**Equus caballus Dihydrolipoamide acetyltransferase component of pyruvate dehydrogenase complex (DBT)**

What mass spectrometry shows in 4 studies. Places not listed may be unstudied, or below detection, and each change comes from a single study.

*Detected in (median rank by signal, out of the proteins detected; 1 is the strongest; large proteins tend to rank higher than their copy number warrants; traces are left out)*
- right ventricle  no. 460 of 4600 (1 study)
- right atrium  no. 900 of 3900 (2 studies, 490 to 1300)
- left ventricle  no. 890 of 3600 (2 studies, 470 to 1300)
- left atrium  no. 960 of 3100 (3 studies, 470 to 1200)
- superficial digital flexor tendon  no. 2600 of 4600 (1 study)
- common digital extensor tendon  no. 2500 of 3800 (1 study)